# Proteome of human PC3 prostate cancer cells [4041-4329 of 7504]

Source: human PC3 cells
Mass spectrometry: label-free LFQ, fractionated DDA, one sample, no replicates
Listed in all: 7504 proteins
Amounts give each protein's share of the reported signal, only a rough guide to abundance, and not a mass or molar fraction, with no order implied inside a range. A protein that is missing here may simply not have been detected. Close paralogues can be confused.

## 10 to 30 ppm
symbol,description
ABLIM3,Actin-binding LIM protein 3
ALG8,"Dolichyl pyrophosphate Glc1Man9GlcNAc2 alpha-1,3-glucosyltransferase"
AMFR,E3 ubiquitin-protein ligase AMFR
ANAPC5,Anaphase-promoting complex subunit 5
ANKRD13A,Ankyrin repeat domain-containing protein 13A
ANKRD44,Serine/threonine-protein phosphatase 6 regulatory ankyrin repeat subunit B
ANO1,Anoctamin-1
AP1S1,AP-1 complex subunit sigma-1A
APOL2,Apolipoprotein L2
ARHGEF11,Rho guanine nucleotide exchange factor 11
ARID1B,AT-rich interactive domain-containing protein 1B
ASF1A,Histone chaperone ASF1A
ATL1,Atlastin-1
ATP2C1,Calcium-transporting ATPase type 2C member 1
ATXN7L3B,Ataxin-7-like protein 3B
AURKB,Aurora kinase B
AXL,Tyrosine-protein kinase receptor UFO
B4DHM5,Phosphoglycerate kinase
BABAM2,BRISC and BRCA1-A complex member 2
BAK1,Bcl-2 homologous antagonist/killer
BCAS3,BCAS3 microtubule associated cell migration factor
BCKDK,Branched-chain alpha-ketoacid dehydrogenase kinase
BCL9L,B-cell CLL/lymphoma 9-like protein
BECN1,Beclin-1
BOLA3,BolA-like protein 3
BPNT2,"Golgi-resident adenosine 3',5'-bisphosphate 3'-phosphatase"
BRI3BP,BRI3-binding protein
BSDC1,BSD domain-containing protein 1
C12orf57,Protein C10
C19orf53,Leydig cell tumor 10 kDa protein homolog
CAMLG,Guided entry of tail-anchored proteins factor CAMLG
CASP4,Caspase-4
CAV2,Caveolin-2
CBLB,E3 ubiquitin-protein ligase CBL-B
CCDC178,Coiled-coil domain-containing protein 178
CCDC9,Coiled-coil domain-containing protein 9
CD46,Membrane cofactor protein
CDC16,Cell division cycle protein 16 homolog
CDC20,Cell division cycle protein 20 homolog
CDCA8,Borealin
CDK13,Cyclin-dependent kinase 13
CEP250,Centrosome-associated protein CEP250
CEP55,Centrosomal protein of 55 kDa
CEPT1,Choline/ethanolaminephosphotransferase 1
CFAP20,Cilia- and flagella-associated protein 20
CFDP1,Craniofacial development protein 1
CHAF1A,Chromatin assembly factor 1 subunit A
CHKA,Choline kinase alpha
CHMP1B,Charged multivesicular body protein 1b
CHMP3,Charged multivesicular body protein 3
CHMP6,Charged multivesicular body protein 6
CHRAC1,Chromatin accessibility complex protein 1
CHTOP,Chromatin target of PRMT1 protein
CNOT10,CCR4-NOT transcription complex subunit 10
CNTNAP1,Contactin-associated protein 1
COMMD5,COMM domain-containing protein 5
COMMD8,COMM domain-containing protein 8
COQ8A,"Atypical kinase COQ8A, mitochondrial"
COX11,"Cytochrome c oxidase assembly protein COX11, mitochondrial"
CRBN,Protein cereblon
CROT,Peroxisomal carnitine O-octanoyltransferase
CYP20A1,Cytochrome P450 20A1
D7PBN3,Epithelial splicing regulatory protein 1
DENND10/DENND10P1,DENN domain-containing protein 10
DMAP1,DNA methyltransferase 1-associated protein 1
DNASE2,Deoxyribonuclease-2-alpha
DNMBP,Dynamin-binding protein
DOCK6,Dedicator of cytokinesis protein 6
DOCK9,Dedicator of cytokinesis 9
DPCD,Protein DPCD
DPF3,Zinc finger protein DPF3
ECT2,Protein ECT2
EDIL3,EGF-like repeat and discoidin I-like domain-containing protein 3
EI24,Etoposide-induced protein 2.4 homolog
ELAVL2/ELAVL4,ELAV-like protein 2
EMSY,BRCA2-interacting transcriptional repressor EMSY
ENOPH1,Enolase-phosphatase E1
EPDR1,Mammalian ependymin-related protein 1
EXOSC1,Exosome complex component CSL4
FADS1,Acyl-CoA (8-3)-desaturase
FAM177A1,Protein FAM177A1
FMNL2,Formin-like protein 2
FNBP4,Formin-binding protein 4
FRMD6,FERM domain-containing protein 6
FTL,Ferritin light chain
FUT11,GDP-fucose protein O-fucosyltransferase 4
GGCX,Vitamin K-dependent gamma-carboxylase
GMPR2,GMP reductase 2
GOLGA1,Golgin subfamily A member 1
GPN1,GPN-loop GTPase 1
GPT2,Alanine aminotransferase 2
GRAMD1A,Protein Aster-A
GRB10,Growth factor receptor-bound protein 10
GTPBP10,GTP-binding protein 10
H6PD,GDH/6PGL endoplasmic bifunctional protein
HARS2,"Histidine--tRNA ligase, mitochondrial"
HDDC2,5'-deoxynucleotidase HDDC2
HEATR5A,HEAT repeat-containing protein 5A
HID1,Protein HID1
HPF1,Histone PARylation factor 1
HPS3,BLOC-2 complex member HPS3
HPS6,BLOC-2 complex member HPS6
HSCB,Iron-sulfur cluster co-chaperone protein HscB
HSD17B7,3-keto-steroid reductase/17-beta-hydroxysteroid dehydrogenase 7
IAH1,Isoamyl acetate-hydrolyzing esterase 1 homolog
ICMT,Protein-S-isoprenylcysteine O-methyltransferase
IFIT3,Interferon-induced protein with tetratricopeptide repeats 3
INPP5K,Inositol polyphosphate 5-phosphatase K
INTS9,Integrator complex subunit 9
ISY1,Pre-mRNA-splicing factor ISY1 homolog
ITGA1,Integrin alpha-1
ITSN1,Intersectin-1
ITSN2,Intersectin-2
JUND,Transcription factor JunD
KCTD5,BTB/POZ domain-containing protein KCTD5
KDELR1,ER lumen protein-retaining receptor 1
KDM5C,Lysine-specific demethylase 5C
KIF1C,Kinesin-like protein KIF1C
KIF3A,Kinesin-like protein KIF3A
L1RE1,LINE-1 retrotransposable element ORF1 protein
LAGE3,EKC/KEOPS complex subunit LAGE3
LLGL2,LLGL scribble cell polarity complex component 2
LLPH,Protein LLP homolog
LRRC57,Leucine-rich repeat-containing protein 57
MAEA,E3 ubiquitin-protein transferase MAEA
MAIP1,"m-AAA protease-interacting protein 1, mitochondrial"
MALSU1,Mitochondrial assembly of ribosomal large subunit protein 1
MAP2K4,Dual specificity mitogen-activated protein kinase kinase 4
MAP3K2,Mitogen-activated protein kinase kinase kinase 2
MAP3K4,Mitogen-activated protein kinase kinase kinase 4
MAPRE2,Microtubule-associated protein RP/EB family member 2
MBD2,Methyl-CpG-binding domain protein 2
MBD3,Methyl-CpG-binding domain protein 3
MCAT,"Malonyl-CoA-acyl carrier protein transacylase, mitochondrial"
MCM3AP,Germinal-center associated nuclear protein
MED23,Mediator of RNA polymerase II transcription subunit 23
MED27,Mediator of RNA polymerase II transcription subunit 27
METTL16,RNA N(6)-adenosine-methyltransferase METTL16
METTL26,Methyltransferase-like 26
METTL2B,tRNA N(3)-cytidine methyltransferase METTL2B
MICAL3,[F-actin]-monooxygenase MICAL3
MICOS10,MICOS complex subunit MIC10
MIS12,Protein MIS12 homolog
MLKL,Mixed lineage kinase domain-like protein
MMAB,Corrinoid adenosyltransferase MMAB
MNAT1,CDK-activating kinase assembly factor MAT1
MOSPD2,Motile sperm domain-containing protein 2
MPG,DNA-3-methyladenine glycosylase
MRPL58,Large ribosomal subunit protein mL62
MRPS15,Small ribosomal subunit protein uS15m
MRPS30,Large ribosomal subunit protein mL65
MT-ND5,NADH-ubiquinone oxidoreductase chain 5
MTM1,Myotubularin
MTMR12,Myotubularin-related protein 12
MVB12A,Multivesicular body subunit 12A
MYO5C,Unconventional myosin-Vc
NCBP2,Nuclear cap-binding protein subunit 2
NECTIN2,Nectin-2
NEXN,Nexilin
NFATC2,"Nuclear factor of activated T-cells, cytoplasmic 2"
NME7,Nucleoside diphosphate kinase homolog 7
NOM1,Nucleolar MIF4G domain-containing protein 1
NR2C2AP,Nuclear receptor 2C2-associated protein
NSA2,Ribosome biogenesis protein NSA2 homolog
NSL1,Kinetochore-associated protein NSL1 homolog
NUBP2,Cytosolic Fe-S cluster assembly factor NUBP2
NUDT11,Diphosphoinositol polyphosphate phosphohydrolase 3-beta
NUDT9,"ADP-ribose pyrophosphatase, mitochondrial"
NUF2,Kinetochore protein Nuf2
NXN,Nucleoredoxin
OARD1,ADP-ribose glycohydrolase OARD1
ORC2,Origin recognition complex subunit 2
ORC3,Origin recognition complex subunit 3
ORMDL2,ORM1-like protein 2
OSBPL1A,Oxysterol-binding protein-related protein 1
OSTC,Oligosaccharyltransferase complex subunit OSTC
OSTF1,Osteoclast-stimulating factor 1
PAAF1,Proteasomal ATPase-associated factor 1
PANX1,Pannexin-1
PATJ,InaD-like protein
PCCB,"Propionyl-CoA carboxylase beta chain, mitochondrial"
PDCD2L,Programmed cell death protein 2-like
PDK1,"[Pyruvate dehydrogenase (acetyl-transferring)] kinase isozyme 1, mitochondrial"
PDZD8,PDZ domain-containing protein 8
PEX5,Peroxisomal targeting signal 1 receptor
PGS1,"CDP-diacylglycerol--glycerol-3-phosphate 3-phosphatidyltransferase, mitochondrial"
PHF3,PHD finger protein 3
PHKB,Phosphorylase b kinase regulatory subunit beta
PIK3C3,Phosphatidylinositol 3-kinase catalytic subunit type 3
PKIB,cAMP-dependent protein kinase inhibitor beta
PLEKHA5,Pleckstrin homology domain-containing family A member 5
PNPLA2,Patatin-like phospholipase domain-containing protein 2
POFUT2,GDP-fucose protein O-fucosyltransferase 2
POLG2,DNA polymerase subunit gamma-2
POMP,Proteasome maturation protein
PPM1H,Protein phosphatase 1H
PPP2R1B,Serine/threonine-protein phosphatase 2A 65 kDa regulatory subunit A beta isoform
PPP2R5A,Serine/threonine-protein phosphatase 2A 56 kDa regulatory subunit alpha isoform
PRC1,Protein regulator of cytokinesis 1
PRPF39,Pre-mRNA-processing factor 39
PRXL2B,Prostamide/prostaglandin F synthase
PTDSS1,Phosphatidylserine synthase 1
PTGR2,Prostaglandin reductase 2
QPCTL,Glutaminyl-peptide cyclotransferase-like protein
QRSL1,"Glutamyl-tRNA(Gln) amidotransferase subunit A, mitochondrial"
RABEP1,Rab GTPase-binding effector protein 1
RDH10,Retinol dehydrogenase 10
RIGI,Antiviral innate immune response receptor RIG-I
RILPL1,RILP-like protein 1
RIMOC1,RAB7A-interacting MON1-CCZ1 complex subunit 1
RNF25,E3 ubiquitin-protein ligase RNF25
ROMO1,Reactive oxygen species modulator 1
RPS6KA5,Ribosomal protein S6 kinase alpha-5
RUSF1,RUS family member 1
SAMD4A,Protein Smaug homolog 1
SCFD2,Sec1 family domain-containing protein 2
SDF2,Stromal cell-derived factor 2
SEC14L2,SEC14-like protein 2
SEPTIN9,Septin-9
SETD2,Histone-lysine N-methyltransferase SETD2
SETX,Probable helicase senataxin
SIN3B,Paired amphipathic helix protein Sin3b
SIRT5,"NAD-dependent protein deacylase sirtuin-5, mitochondrial"
SLC12A7,Solute carrier family 12 member 7
SLC1A4,Neutral amino acid transporter A
SLC30A1,Proton-coupled zinc antiporter SLC30A1
SMAD2,Mothers against decapentaplegic homolog 2
SMARCB1,SWI/SNF-related matrix-associated actin-dependent regulator of chromatin subfamily B member 1
SMARCD1,SWI/SNF-related matrix-associated actin-dependent regulator of chromatin subfamily D member 1
SMC6,Structural maintenance of chromosomes protein 6
SMIM12,Small integral membrane protein 12
SMN1,Survival motor neuron protein
SMURF2,E3 ubiquitin-protein ligase SMURF2
SNAP47,Synaptosomal-associated protein 47
SOAT1,Sterol O-acyltransferase 1
SORL1,Sortilin-related receptor
SPIRE1,Protein spire homolog 1
SPOUT1,28S rRNA (uridine-N(3))-methyltransferase
STARD7,"StAR-related lipid transfer protein 7, mitochondrial"
STK3,Serine/threonine-protein kinase 3
STK38L,Serine/threonine-protein kinase 38-like
STRIP1,Striatin-interacting protein 1
STX10,Syntaxin-10
STX16,Syntaxin-16
SUPT4H1,Transcription elongation factor SPT4
SURF2,Surfeit locus protein 2
SYNJ1,Synaptojanin-1
SYNRG,Synergin gamma
TAF5,Transcription initiation factor TFIID subunit 5
TGFB1I1,Transforming growth factor beta-1-induced transcript 1 protein
TIMM17B,Mitochondrial import inner membrane translocase subunit Tim17-B
TIMM21,Mitochondrial import inner membrane translocase subunit Tim21
TLE3,Transducin-like enhancer protein 3
TMEM106B,Transmembrane protein 106B
TMEM11,"Transmembrane protein 11, mitochondrial"
TMEM192,Transmembrane protein 192
TMEM97,Sigma intracellular receptor 2
TOE1,Target of EGR1 protein 1
TOM1L1,TOM1-like protein 1
TONSL,Tonsoku-like protein
TOX4,TOX high mobility group box family member 4
TRAPPC12,Trafficking protein particle complex subunit 12
TRIM32,E3 ubiquitin-protein ligase TRIM32
TRIM65,E3 ubiquitin-protein ligase TRIM65
TSC2,Tuberin
TSC22D2,TSC22 domain family protein 2
TSPYL5,Testis-specific Y-encoded-like protein 5
TTC17,Tetratricopeptide repeat protein 17
UAP1L1,UDP-N-acetylhexosamine pyrophosphorylase-like protein 1
UHRF2,E3 ubiquitin-protein ligase UHRF2
URI1,Unconventional prefoldin RPB5 interactor 1
USP28,Ubiquitin carboxyl-terminal hydrolase 28
VARS2,"Valine--tRNA ligase, mitochondrial"
VIPAS39,Spermatogenesis-defective protein 39 homolog
VPS13D,Intermembrane lipid transfer protein VPS13D
VPS25,Vacuolar protein-sorting-associated protein 25
VPS8,Vacuolar protein sorting-associated protein 8 homolog
WARS2,"Tryptophan--tRNA ligase, mitochondrial"
WDR81,WD repeat-containing protein 81
WDR89,WD repeat-containing protein 89
WDR91,WD repeat-containing protein 91
WTAP,Pre-mRNA-splicing regulator WTAP
XIAP,E3 ubiquitin-protein ligase XIAP
ZMYM3,Zinc finger MYM-type protein 3
ZNF217,Zinc finger protein 217
ZNF346,Zinc finger protein 346
ZNF593,Zinc finger protein 593
ZNFX1,NFX1-type zinc finger-containing protein 1
ZYG11B,Protein zyg-11 homolog B